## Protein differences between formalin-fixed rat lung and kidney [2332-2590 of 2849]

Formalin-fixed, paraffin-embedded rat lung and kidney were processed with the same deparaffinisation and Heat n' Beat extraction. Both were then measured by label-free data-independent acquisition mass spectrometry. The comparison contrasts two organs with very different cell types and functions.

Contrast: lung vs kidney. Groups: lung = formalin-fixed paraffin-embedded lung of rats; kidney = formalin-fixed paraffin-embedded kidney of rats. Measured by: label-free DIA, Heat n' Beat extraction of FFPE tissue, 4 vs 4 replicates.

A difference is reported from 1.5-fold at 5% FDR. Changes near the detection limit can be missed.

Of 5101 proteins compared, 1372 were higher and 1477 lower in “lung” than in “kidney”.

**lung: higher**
{"symbol": "Rfx1", "protein": "Regulatory factor X1", "fold": "1.7×", "q": 0.002}
{"symbol": "Nr3c1", "protein": "Glucocorticoid receptor", "fold": "1.7×", "q": 0.0002}
{"symbol": "Plod3", "protein": "Multifunctional procollagen lysine hydroxylase and glycosyltransferase LH3", "fold": "1.7×", "q": "1e-05"}
{"symbol": "Stx12", "protein": "Syntaxin-12", "fold": "1.7×", "q": "8e-07"}
{"symbol": "Thrap3", "protein": "Thyroid hormone receptor-associated protein 3", "fold": "1.7×", "q": "1e-05"}
{"symbol": "Aida", "protein": "", "fold": "1.7×", "q": 0.0007}
{"symbol": "Cyfip1", "protein": "Cytoplasmic FMR1-interacting protein", "fold": "1.7×", "q": "3e-07"}
{"symbol": "Diablol1", "protein": "Diablo IAP-binding mitochondrial protein", "fold": "1.7×", "q": 0.005}
{"symbol": "Gc", "protein": "Vitamin D-binding protein", "fold": "1.7×", "q": "9e-05"}
{"symbol": "Ywhaq", "protein": "14-3-3 protein theta", "fold": "1.7×", "q": "5e-07"}
{"symbol": "Arf6", "protein": "ADP-ribosylation factor 6", "fold": "1.7×", "q": "2e-05"}
{"symbol": "Cttnbp2nl", "protein": "CTTNBP2 N-terminal like", "fold": "1.7×", "q": 0.0007}
{"symbol": "Arpc5", "protein": "Actin-related protein 2/3 complex subunit 5", "fold": "1.7×", "q": "3e-06"}
{"symbol": "Pdp1", "protein": "[Pyruvate dehydrogenase [acetyl-transferring]]-phosphatase 1, mitochondrial", "fold": "1.7×", "q": 0.0003}
{"symbol": "Cybb", "protein": "NADPH oxidase 2", "fold": "1.7×", "q": "8e-05"}
{"symbol": "Cgn", "protein": "Cingulin", "fold": "1.7×", "q": "1e-06"}
{"symbol": "Rnps1", "protein": "RNA-binding protein with serine-rich domain 1", "fold": "1.7×", "q": "2e-05"}
{"symbol": "Caskin2", "protein": "Caskin-2", "fold": "1.7×", "q": "9e-06"}
{"symbol": "Ctss", "protein": "Cathepsin S", "fold": "1.7×", "q": 0.0001}
{"symbol": "Capza1", "protein": "F-actin-capping protein subunit alpha-1", "fold": "1.7×", "q": "1e-05"}
{"symbol": "Trappc4", "protein": "Trafficking protein particle complex subunit", "fold": "1.7×", "q": 0.005}
{"symbol": "Mfap1al1", "protein": "Microfibrillar-associated protein 1A like 1", "fold": "1.7×", "q": 0.0002}
{"symbol": "Gatad2b", "protein": "", "fold": "1.7×", "q": 0.0001}
{"symbol": "Lnpk", "protein": "", "fold": "1.7×", "q": 0.009}
{"symbol": "Azgp1", "protein": "Zinc-alpha-2-glycoprotein", "fold": "1.7×", "q": "7e-05"}
{"symbol": "Dhx58", "protein": "RNA helicase", "fold": "1.7×", "q": 0.005}
{"symbol": "Esyt2", "protein": "Extended synaptotagmin-2", "fold": "1.7×", "q": "3e-05"}
{"symbol": "Ddx21", "protein": "Nucleolar RNA helicase 2", "fold": "1.7×", "q": "2e-06"}
{"symbol": "Zc3hc1", "protein": "Zc3hc1 protein", "fold": "1.7×", "q": 0.0003}
{"symbol": "Llgl1", "protein": "Lethal(2) giant larvae protein homolog 1", "fold": "1.7×", "q": 0.005}
{"symbol": "Smtn", "protein": "Smoothelin", "fold": "1.7×", "q": 0.001}
{"symbol": "Rmdn2", "protein": "Regulator of microtubule dynamics protein 2", "fold": "1.7×", "q": 0.0004}
{"symbol": "Hm13", "protein": "MCTS family member 2", "fold": "1.7×", "q": 0.0008}
{"symbol": "Bag3", "protein": "", "fold": "1.7×", "q": 0.0001}
{"symbol": "Abracl", "protein": "", "fold": "1.7×", "q": "4e-05"}
{"symbol": "Hmgb1", "protein": "High mobility group protein B1", "fold": "1.7×", "q": "2e-08"}
{"symbol": "Pik3r4", "protein": "Phosphoinositide 3-kinase regulatory subunit 4", "fold": "1.7×", "q": 0.0001}
{"symbol": "Ppp2r5c", "protein": "", "fold": "1.7×", "q": 0.002}
{"symbol": "Mcm3", "protein": "DNA replication licensing factor MCM3", "fold": "1.7×", "q": 0.0004}
{"symbol": "Vti1a", "protein": "Vesicle transport through interaction with t-SNAREs homolog 1A", "fold": "1.7×", "q": 0.0004}
{"symbol": "Trim25", "protein": "E3 ubiquitin/ISG15 ligase TRIM25", "fold": "1.7×", "q": "2e-05"}
{"symbol": "Stag1", "protein": "Cohesin subunit SA", "fold": "1.7×", "q": 0.003}
{"symbol": "Tnpo2", "protein": "Transportin 2", "fold": "1.7×", "q": 0.0004}
{"symbol": "H4c2", "protein": "Histone H4", "fold": "1.7×", "q": "7e-07"}
{"symbol": "Rfc3", "protein": "Replication factor C subunit 3", "fold": "1.7×", "q": 0.02}
{"symbol": "Rbm26", "protein": "", "fold": "1.7×", "q": 0.0004}
{"symbol": "Hnrnpa0", "protein": "Heterogeneous nuclear ribonucleoprotein A0", "fold": "1.7×", "q": "2e-06"}
{"symbol": "Stk4", "protein": "Serine/threonine kinase 4", "fold": "1.7×", "q": "9e-06"}
{"symbol": "Dcps", "protein": "m7GpppX diphosphatase", "fold": "1.7×", "q": "3e-05"}
{"symbol": "Ap3s1", "protein": "Adaptor related protein complex 3 subunit sigma 1", "fold": "1.7×", "q": 0.003}
{"symbol": "Nedd4", "protein": "E3 ubiquitin-protein ligase", "fold": "1.7×", "q": "5e-07"}
{"symbol": "Psme2", "protein": "Proteasome activator complex subunit 2", "fold": "1.7×", "q": "2e-06"}
{"symbol": "Pard3", "protein": "Partitioning defective 3 homolog", "fold": "1.7×", "q": 0.04}
{"symbol": "Rtn3", "protein": "Reticulon", "fold": "1.7×", "q": "4e-05"}
{"symbol": "Prkaca", "protein": "cAMP-dependent protein kinase catalytic subunit alpha", "fold": "1.7×", "q": "4e-07"}
{"symbol": "Frmd8", "protein": "FERM domain-containing protein 8", "fold": "1.7×", "q": 0.0003}
{"symbol": "Ralgapb", "protein": "Ral GTPase activating protein non-catalytic subunit beta", "fold": "1.7×", "q": 0.04}
{"symbol": "Arpin", "protein": "Arpin", "fold": "1.7×", "q": 0.002}
{"symbol": "Diaph1", "protein": "Protein diaphanous homolog 1", "fold": "1.7×", "q": "9e-07"}
{"symbol": "Adnp", "protein": "Activity-dependent neuroprotector homeobox protein", "fold": "1.7×", "q": 0.003}
{"symbol": "Stmn1", "protein": "Stathmin", "fold": "1.7×", "q": "2e-05"}
{"symbol": "Mob2", "protein": "MOB kinase activator 2", "fold": "1.7×", "q": "9e-05"}
{"symbol": "Pxdn", "protein": "Peroxidasin", "fold": "1.6×", "q": "8e-06"}
{"symbol": "Ldhc", "protein": "L-lactate dehydrogenase C chain", "fold": "1.6×", "q": 0.03}
{"symbol": "Dpf2", "protein": "Double PHD fingers 2", "fold": "1.6×", "q": "4e-05"}
{"symbol": "Uap1", "protein": "UDP-N-acetylglucosamine pyrophosphorylase 1", "fold": "1.6×", "q": 0.0005}
{"symbol": "Cbfb", "protein": "Core-binding factor subunit beta", "fold": "1.6×", "q": 0.0004}
{"symbol": "Tbc1d15", "protein": "TBC1 domain family, member 15", "fold": "1.6×", "q": 0.0002}
{"symbol": "Osbpl11", "protein": "Oxysterol-binding protein", "fold": "1.6×", "q": 0.01}
{"symbol": "Nck1", "protein": "Cytoplasmic protein", "fold": "1.6×", "q": "4e-05"}
{"symbol": "Iws1", "protein": "Protein IWS1 homolog", "fold": "1.6×", "q": 0.04}
{"symbol": "Scaf11", "protein": "SR-related CTD-associated factor 11", "fold": "1.6×", "q": 0.001}
{"symbol": "Git1", "protein": "ARF GTPase-activating protein GIT1", "fold": "1.6×", "q": "1e-06"}
{"symbol": "Rbbp6", "protein": "RB binding protein 6, ubiquitin ligase", "fold": "1.6×", "q": 0.02}
{"symbol": "Agap3", "protein": "Arf-GAP with GTPase, ANK repeat and PH domain-containing protein 3", "fold": "1.6×", "q": 0.002}
{"symbol": "Ddah2", "protein": "Putative hydrolase DDAH2", "fold": "1.6×", "q": "8e-08"}
{"symbol": "Ankle2", "protein": "Ankyrin repeat and LEM domain-containing protein 2", "fold": "1.6×", "q": 0.02}
{"symbol": "Ptpn11", "protein": "Tyrosine-protein phosphatase non-receptor type 11", "fold": "1.6×", "q": "5e-07"}
{"symbol": "Tek", "protein": "Angiopoietin-1 receptor", "fold": "1.6×", "q": 0.003}
{"symbol": "Hpgd", "protein": "15-hydroxyprostaglandin dehydrogenase [NAD(+)]", "fold": "1.6×", "q": "6e-05"}
{"symbol": "Vps39", "protein": "VPS39 subunit of HOPS complex", "fold": "1.6×", "q": 0.001}
{"symbol": "Acap2", "protein": "Arf-GAP with coiled-coil, ANK repeat and PH domain-containing protein 2", "fold": "1.6×", "q": 0.0002}
{"symbol": "Nfyc", "protein": "Nuclear transcription factor Y subunit gamma", "fold": "1.6×", "q": 0.003}
{"symbol": "Ehd1", "protein": "EH domain-containing protein 1", "fold": "1.6×", "q": "2e-07"}
{"symbol": "Dstn", "protein": "Destrin", "fold": "1.6×", "q": "2e-07"}
{"symbol": "Gfpt1", "protein": "Glutamine--fructose-6-phosphate aminotransferase [isomerizing] 1", "fold": "1.6×", "q": 0.0001}
{"symbol": "Pglyrp2", "protein": "Peptidoglycan recognition protein 2", "fold": "1.6×", "q": 0.004}
{"symbol": "Kif2a", "protein": "Kinesin-like protein KIF2A", "fold": "1.6×", "q": "9e-06"}
{"symbol": "Endod1", "protein": "Endonuclease domain containing 1", "fold": "1.6×", "q": "1e-05"}
{"symbol": "Pip5k1a", "protein": "Phosphatidylinositol-4-phosphate 5-kinase, type 1, alpha", "fold": "1.6×", "q": 0.0004}
{"symbol": "Gtf3c3", "protein": "General transcription factor IIIC subunit 3", "fold": "1.6×", "q": 0.03}
{"symbol": "Kpna3", "protein": "Importin subunit alpha", "fold": "1.6×", "q": "5e-05"}
{"symbol": "Acaca", "protein": "", "fold": "1.6×", "q": "5e-06"}
{"symbol": "Dynll1", "protein": "Dynein light chain 1, cytoplasmic", "fold": "1.6×", "q": "1e-06"}
{"symbol": "Ppp1r8", "protein": "", "fold": "1.6×", "q": 0.003}
{"symbol": "Arl6ip5", "protein": "PRA1 family protein 3", "fold": "1.6×", "q": 0.0003}
{"symbol": "Gabpa", "protein": "GA-binding protein alpha chain", "fold": "1.6×", "q": 0.001}
{"symbol": "Carnmt1", "protein": "Carnosine N-methyltransferase", "fold": "1.6×", "q": 0.03}
{"symbol": "Cfhr1", "protein": "Complement factor H-related 1", "fold": "1.6×", "q": 0.0007}
{"symbol": "Efemp2", "protein": "", "fold": "1.6×", "q": "9e-05"}
{"symbol": "Ctnnd1", "protein": "Catenin delta 1", "fold": "1.6×", "q": "2e-07"}
{"symbol": "Plcg1", "protein": "1-phosphatidylinositol 4,5-bisphosphate phosphodiesterase gamma", "fold": "1.6×", "q": "4e-05"}
{"symbol": "Mthfd1l", "protein": "Monofunctional C1-tetrahydrofolate synthase, mitochondrial", "fold": "1.6×", "q": 0.0004}
{"symbol": "Ssrp1", "protein": "FACT complex subunit SSRP1", "fold": "1.6×", "q": "4e-06"}
{"symbol": "Parp3", "protein": "Poly [ADP-ribose] polymerase", "fold": "1.6×", "q": 0.0003}
{"symbol": "Spi1", "protein": "Transcription factor PU.1", "fold": "1.6×", "q": 0.03}
{"symbol": "Apoa4", "protein": "Apolipoprotein A-IV", "fold": "1.6×", "q": "2e-06"}
{"symbol": "Tsr1", "protein": "Pre-rRNA-processing protein TSR1 homolog", "fold": "1.6×", "q": 0.03}
{"symbol": "Nfix", "protein": "Nuclear factor 1", "fold": "1.6×", "q": 0.001}
{"symbol": "Rcn2", "protein": "Reticulocalbin 2", "fold": "1.6×", "q": "4e-05"}
{"symbol": "Apcs", "protein": "Serum amyloid P-component", "fold": "1.6×", "q": "3e-06"}
{"symbol": "Dcun1d1", "protein": "", "fold": "1.6×", "q": 0.002}
{"symbol": "Llgl2", "protein": "LLGL scribble cell polarity complex component 2", "fold": "1.6×", "q": "5e-06"}
{"symbol": "Ipo8", "protein": "Importin 8", "fold": "1.6×", "q": 0.0005}
{"symbol": "Cyrib", "protein": "CYFIP related Rac1 interactor B", "fold": "1.6×", "q": "1e-05"}
{"symbol": "Tbc1d5", "protein": "TBC1 domain family member 5", "fold": "1.6×", "q": 0.01}
{"symbol": "Spcs3", "protein": "Signal peptidase complex subunit 3", "fold": "1.6×", "q": 0.0003}
{"symbol": "Fmnl3", "protein": "Formin-like 3", "fold": "1.6×", "q": "5e-05"}
{"symbol": "Tbl1xr1", "protein": "F-box-like/WD repeat-containing protein TBL1XR1", "fold": "1.6×", "q": 0.02}
{"symbol": "Ift27", "protein": "Intraflagellar transport 27", "fold": "1.6×", "q": 0.02}
{"symbol": "Oxsr1", "protein": "Serine/threonine-protein kinase OSR1", "fold": "1.6×", "q": "5e-06"}
{"symbol": "Ano6", "protein": "", "fold": "1.6×", "q": 0.0005}
{"symbol": "Srsf4", "protein": "Serine and arginine rich splicing factor 4", "fold": "1.6×", "q": "1e-05"}
{"symbol": "Aldh18a1", "protein": "Delta-1-pyrroline-5-carboxylate synthase", "fold": "1.6×", "q": 0.0002}
{"symbol": "Tbc1d23", "protein": "TBC1 domain family member 23", "fold": "1.6×", "q": 0.003}
{"symbol": "Zc3h14", "protein": "Zinc finger CCCH domain-containing protein 14", "fold": "1.6×", "q": 0.02}
{"symbol": "Nid1", "protein": "Nidogen 1", "fold": "1.6×", "q": "4e-07"}
{"symbol": "Trio", "protein": "Triple functional domain protein", "fold": "1.6×", "q": 0.03}
{"symbol": "Brd3", "protein": "Bromodomain containing 3", "fold": "1.6×", "q": 0.002}

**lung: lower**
{"gene": "Pgrmc1", "protein": "Membrane-associated progesterone receptor component 1", "fold": "1.9×", "q": "6e-09"}
{"gene": "Arfgef2", "protein": "Brefeldin A-inhibited guanine nucleotide-exchange protein 2", "fold": "1.9×", "q": "3e-06"}
{"gene": "Gatd1", "protein": "Glutamine amidotransferase-like class 1 domain-containing protein 1", "fold": "1.9×", "q": "2e-06"}
{"gene": "Sncg", "protein": "Synuclein, gamma", "fold": "1.9×", "q": 0.006}
{"gene": "Ggh", "protein": "Gamma-glutamyl hydrolase", "fold": "1.9×", "q": 0.0002}
{"gene": "Tgfbi", "protein": "Transforming growth factor-beta-induced protein ig-h3", "fold": "1.9×", "q": "1e-06"}
{"gene": "Stard10", "protein": "StAR-related lipid transfer domain containing 10", "fold": "1.9×", "q": "4e-07"}
{"gene": "Nubp1", "protein": "Cytosolic Fe-S cluster assembly factor NUBP1", "fold": "1.9×", "q": "1e-06"}
{"gene": "Opa1", "protein": "Dynamin-like GTPase OPA1, mitochondrial", "fold": "1.9×", "q": "4e-06"}
{"gene": "Coq8b", "protein": "Atypical kinase COQ8B, mitochondrial", "fold": "1.9×", "q": 0.02}
{"gene": "Rab3il1", "protein": "Guanine nucleotide exchange factor for Rab-3A", "fold": "1.9×", "q": 0.001}
{"gene": "Hk1", "protein": "hexokinase", "fold": "1.9×", "q": "1e-08"}
{"gene": "Erlin2", "protein": "Erlin-2", "fold": "1.9×", "q": "5e-08"}
{"gene": "Nmd3", "protein": "60S ribosomal export protein NMD3", "fold": "1.9×", "q": 0.003}
{"gene": "Tln2", "protein": "Talin 2", "fold": "1.9×", "q": "2e-07"}
{"gene": "Osbpl1a", "protein": "Oxysterol-binding protein-related protein 1", "fold": "1.9×", "q": "4e-06"}
{"gene": "Ppa1", "protein": "inorganic diphosphatase", "fold": "1.9×", "q": 0.0003}
{"gene": "Ociad1", "protein": "OCIA domain-containing protein 1", "fold": "1.9×", "q": 0.0001}
{"gene": "Pacsin2", "protein": "Protein kinase C and casein kinase substrate in neurons 2", "fold": "1.9×", "q": "2e-08"}
{"gene": "Rab23", "protein": "Ras-related protein Rab-23", "fold": "1.9×", "q": "4e-05"}
{"gene": "S100a1", "protein": "Protein S100-A1", "fold": "1.9×", "q": "1e-05"}
{"gene": "Tmed7", "protein": "Transmembrane emp24 domain-containing protein 7", "fold": "1.9×", "q": "5e-07"}
{"gene": "Hspa1l", "protein": "Heat shock 70 kDa protein 1-like", "fold": "1.9×", "q": 0.004}
{"gene": "Ciao1", "protein": "Probable cytosolic iron-sulfur protein assembly protein CIAO1", "fold": "1.9×", "q": "3e-05"}
{"gene": "Slc25a51", "protein": "Mitochondrial nicotinamide adenine dinucleotide transporter SLC25A51", "fold": "1.9×", "q": 0.001}
{"gene": "Ugp2", "protein": "UTP--glucose-1-phosphate uridylyltransferase", "fold": "1.9×", "q": "4e-08"}
{"gene": "Tmed4", "protein": "Transmembrane p24 trafficking protein 4", "fold": "1.9×", "q": "3e-05"}
{"gene": "Papln", "protein": "Papilin", "fold": "1.9×", "q": 0.001}
{"gene": "Rragc", "protein": "Ras-related GTP-binding protein", "fold": "1.9×", "q": "2e-05"}
{"gene": "Mars1", "protein": "Methionine--tRNA ligase, cytoplasmic", "fold": "1.9×", "q": "1e-07"}
{"gene": "Btf3l4", "protein": "Transcription factor BTF3", "fold": "1.8×", "q": "1e-06"}
{"gene": "Clic4", "protein": "Chloride intracellular channel protein", "fold": "1.8×", "q": "4e-07"}
{"gene": "Gca", "protein": "Grancalcin", "fold": "1.8×", "q": "2e-06"}
{"gene": "Nipsnap2", "protein": "Glioblastoma amplified sequence", "fold": "1.8×", "q": "3e-07"}
{"gene": "Clta", "protein": "Clathrin light chain A", "fold": "1.8×", "q": "1e-08"}
{"gene": "Cers2", "protein": "Ceramide synthase 2", "fold": "1.8×", "q": "1e-05"}
{"gene": "Rab9a", "protein": "Ras-related protein Rab-9A", "fold": "1.8×", "q": "3e-06"}
{"gene": "As3mt", "protein": "Arsenite methyltransferase", "fold": "1.8×", "q": 0.001}
{"gene": "Cyb5a", "protein": "Cytochrome b5", "fold": "1.8×", "q": "5e-07"}
{"gene": "Heatr5b", "protein": "HEAT repeat-containing protein 5B", "fold": "1.8×", "q": 0.0001}
{"gene": "Mtfr1l", "protein": "Mitochondrial fission regulator 1-like", "fold": "1.8×", "q": 0.0004}
{"gene": "Mri1", "protein": "Methylthioribose-1-phosphate isomerase", "fold": "1.8×", "q": "3e-07"}
{"gene": "Eps8l2", "protein": "Epidermal growth factor receptor kinase substrate 8-like protein 2", "fold": "1.8×", "q": "7e-08"}
{"gene": "Ggt5", "protein": "Glutathione hydrolase 5 proenzyme", "fold": "1.8×", "q": 0.004}
{"gene": "Wdfy1", "protein": "WD repeat and FYVE domain-containing protein 1", "fold": "1.8×", "q": "6e-06"}
{"gene": "Nucb1", "protein": "Nucleobindin-1", "fold": "1.8×", "q": "2e-08"}
{"gene": "Rps2-ps17", "protein": "40S ribosomal protein S2", "fold": "1.8×", "q": 0.0003}
{"gene": "Arvcf", "protein": "Splicing regulator ARVCF", "fold": "1.8×", "q": "5e-05"}
{"gene": "Chp1", "protein": "Calcineurin B homologous protein 1", "fold": "1.8×", "q": 0.0003}
{"gene": "Ambp", "protein": "Protein AMBP", "fold": "1.8×", "q": 0.0003}
{"gene": "Preb", "protein": "Guanine nucleotide-exchange factor SEC12", "fold": "1.8×", "q": "1e-05"}
{"gene": "Swap70", "protein": "Switching B-cell complex subunit SWAP70", "fold": "1.8×", "q": "7e-06"}
{"gene": "Akr1b8", "protein": "", "fold": "1.8×", "q": "1e-05"}
{"gene": "Dnajc11", "protein": "", "fold": "1.8×", "q": "2e-05"}
{"gene": "ENSRNOG00000070978", "protein": "", "fold": "1.8×", "q": "4e-07"}
{"gene": "Tpp2", "protein": "", "fold": "1.8×", "q": "4e-07"}
{"gene": "Rps24", "protein": "Small ribosomal subunit protein eS24", "fold": "1.8×", "q": "2e-05"}
{"gene": "Park7", "protein": "Parkinson disease protein 7 homolog", "fold": "1.8×", "q": "1e-07"}
{"gene": "Atg4b", "protein": "Cysteine protease ATG4B", "fold": "1.8×", "q": 0.0008}
{"gene": "Eif2a", "protein": "Eukaryotic translation initiation factor 2A", "fold": "1.8×", "q": "4e-07"}
{"gene": "Abcc4", "protein": "Cystic fibrosis transmembrane conductance regulator", "fold": "1.8×", "q": 0.0002}
{"gene": "Srp19", "protein": "Signal recognition particle 19 kDa protein", "fold": "1.8×", "q": "3e-05"}
{"gene": "Stx7", "protein": "Syntaxin-7", "fold": "1.8×", "q": "2e-06"}
{"gene": "Gpaa1", "protein": "", "fold": "1.8×", "q": "4e-05"}
{"gene": "Adap2", "protein": "Arf-GAP with dual PH domain-containing protein 2", "fold": "1.8×", "q": 0.04}
{"gene": "Nubp2", "protein": "Cytosolic Fe-S cluster assembly factor NUBP2", "fold": "1.8×", "q": "1e-06"}
{"gene": "Twf1", "protein": "Twinfilin-1", "fold": "1.8×", "q": "2e-07"}
{"gene": "Rps26", "protein": "Small ribosomal subunit protein eS26", "fold": "1.8×", "q": "2e-06"}
{"gene": "Baiap2", "protein": "BAR/IMD domain-containing adapter protein 2", "fold": "1.8×", "q": 0.001}
{"gene": "Emc8", "protein": "ER membrane protein complex subunit 8", "fold": "1.8×", "q": "4e-06"}
{"gene": "Inpp5f", "protein": "Inositol polyphosphate-5-phosphatase F", "fold": "1.8×", "q": 0.0002}
{"gene": "Smpd2", "protein": "Sphingomyelin phosphodiesterase 2", "fold": "1.7×", "q": 0.001}
{"gene": "Araf", "protein": "Serine/threonine-protein kinase A-Raf", "fold": "1.7×", "q": 0.0001}
{"gene": "Vps13c", "protein": "Vacuolar protein sorting 13 homolog C", "fold": "1.7×", "q": "8e-07"}
{"gene": "Atg5", "protein": "Autophagy protein 5", "fold": "1.7×", "q": 0.007}
{"gene": "Uck1", "protein": "Uridine-cytidine kinase", "fold": "1.7×", "q": "1e-05"}
{"gene": "Fam241b", "protein": "", "fold": "1.7×", "q": "4e-05"}
{"gene": "Nhlrc3", "protein": "", "fold": "1.7×", "q": "2e-05"}
{"gene": "Papss1", "protein": "Bifunctional 3'-phosphoadenosine 5'-phosphosulfate synthase 1", "fold": "1.7×", "q": "4e-05"}
{"gene": "Rpl29", "protein": "Large ribosomal subunit protein eL29", "fold": "1.7×", "q": "2e-06"}
{"gene": "Dhrs1", "protein": "Dehydrogenase/reductase 1", "fold": "1.7×", "q": "5e-06"}
{"gene": "Plgrkt", "protein": "Plasminogen receptor (KT)", "fold": "1.7×", "q": 0.0006}
{"gene": "Dgat1", "protein": "O-acyltransferase", "fold": "1.7×", "q": "5e-06"}
{"gene": "Flnb", "protein": "Filamin B", "fold": "1.7×", "q": "2e-08"}
{"gene": "Napa", "protein": "Alpha-soluble NSF attachment protein", "fold": "1.7×", "q": "5e-07"}
{"gene": "Wwp1", "protein": "NEDD4-like E3 ubiquitin-protein ligase WWP1", "fold": "1.7×", "q": 0.003}
{"gene": "Sec24a", "protein": "SEC24 homolog A, COPII coat complex component", "fold": "1.7×", "q": "6e-06"}
{"gene": "Lgalsl", "protein": "Galectin", "fold": "1.7×", "q": "3e-06"}
{"gene": "Vps13a", "protein": "Vacuolar protein sorting 13 homolog A", "fold": "1.7×", "q": "7e-06"}
{"gene": "LOC120097492", "protein": "Small ribosomal subunit protein uS4", "fold": "1.7×", "q": "3e-06"}
{"gene": "Trim72", "protein": "Tripartite motif-containing protein 72", "fold": "1.7×", "q": 0.0002}
{"gene": "Rpl7", "protein": "Large ribosomal subunit protein uL30", "fold": "1.7×", "q": "6e-08"}
{"gene": "Nt5c2", "protein": "Cytosolic purine 5'-nucleotidase", "fold": "1.7×", "q": "2e-06"}
{"gene": "Arhgef16", "protein": "LOC687105 protein", "fold": "1.7×", "q": 0.02}
{"gene": "Lsr", "protein": "Lipolysis-stimulated lipoprotein receptor", "fold": "1.7×", "q": 0.03}
{"gene": "Scamp2", "protein": "Secretory carrier-associated membrane protein", "fold": "1.7×", "q": 0.0004}
{"gene": "Nob1", "protein": "RNA-binding protein NOB1", "fold": "1.7×", "q": 0.001}
{"gene": "Mia3", "protein": "MIA SH3 domain ER export factor 3", "fold": "1.7×", "q": "1e-05"}
{"gene": "Ppa2", "protein": "inorganic diphosphatase", "fold": "1.7×", "q": 0.004}
{"gene": "Drg1", "protein": "", "fold": "1.7×", "q": "1e-05"}
{"gene": "Sorl1", "protein": "Sortilin-related receptor", "fold": "1.7×", "q": 0.0007}
{"gene": "Fam234a", "protein": "Protein FAM234A", "fold": "1.7×", "q": 0.001}
{"gene": "Tbca", "protein": "Tubulin-specific chaperone A", "fold": "1.7×", "q": "1e-07"}
{"gene": "Metap1", "protein": "Methionine aminopeptidase", "fold": "1.7×", "q": "9e-06"}
{"gene": "Cys1", "protein": "Cystin 1", "fold": "1.7×", "q": 0.004}
{"gene": "Actn4", "protein": "Alpha-actinin-4", "fold": "1.7×", "q": "8e-08"}
{"gene": "Hint3", "protein": "Adenosine 5'-monophosphoramidase HINT3", "fold": "1.7×", "q": "4e-06"}
{"gene": "Aga", "protein": "N(4)-(Beta-N-acetylglucosaminyl)-L-asparaginase", "fold": "1.7×", "q": "2e-05"}
{"gene": "Adss", "protein": "", "fold": "1.7×", "q": "3e-07"}
{"gene": "Exoc3", "protein": "Exocyst complex component 3", "fold": "1.7×", "q": 0.0006}
{"gene": "Mtch1", "protein": "Mitochondrial carrier homolog 1", "fold": "1.7×", "q": "6e-05"}
{"gene": "Cotl1", "protein": "Coactosin-like protein", "fold": "1.7×", "q": "7e-06"}
{"gene": "Ggcx", "protein": "Vitamin K-dependent gamma-carboxylase", "fold": "1.7×", "q": 0.004}
{"gene": "Dcaf5", "protein": "DDB1- and CUL4-associated factor 5", "fold": "1.7×", "q": 0.04}
{"gene": "Aldoart2", "protein": "Fructose-bisphosphate aldolase", "fold": "1.7×", "q": "4e-08"}
{"gene": "Cstb", "protein": "Cystatin-B", "fold": "1.7×", "q": "6e-07"}
{"gene": "Rps4x", "protein": "Small ribosomal subunit protein eS4", "fold": "1.7×", "q": "1e-07"}
{"gene": "Prkaa2", "protein": "5'-AMP-activated protein kinase catalytic subunit alpha-2", "fold": "1.7×", "q": 0.01}
{"gene": "Hycc2", "protein": "Hyccin PI4KA lipid kinase complex subunit 2", "fold": "1.7×", "q": 0.001}
{"gene": "Lsm12", "protein": "LSM12 homolog", "fold": "1.7×", "q": "6e-07"}
{"gene": "Rnf123", "protein": "E3 ubiquitin-protein ligase RNF123", "fold": "1.7×", "q": 0.008}
{"gene": "Timm50", "protein": "Mitochondrial import inner membrane translocase subunit TIM50", "fold": "1.7×", "q": "2e-05"}
{"gene": "Vps26a", "protein": "VPS26 retromer complex component A", "fold": "1.7×", "q": "4e-06"}
{"gene": "Sar1b", "protein": "Small COPII coat GTPase SAR1B", "fold": "1.7×", "q": "4e-07"}
{"gene": "Sirt2", "protein": "NAD-dependent protein deacetylase sirtuin-2", "fold": "1.7×", "q": "3e-06"}
{"gene": "Tln2", "protein": "", "fold": "1.7×", "q": "2e-05"}
{"gene": "Snx2", "protein": "Sorting nexin-2", "fold": "1.7×", "q": "7e-08"}
{"gene": "Rps23", "protein": "Small ribosomal subunit protein uS12", "fold": "1.7×", "q": "2e-06"}
{"gene": "Lclat1", "protein": "", "fold": "1.7×", "q": "6e-05"}
{"gene": "Tbc1d10a", "protein": "TBC1 domain family, member 10a", "fold": "1.7×", "q": "1e-05"}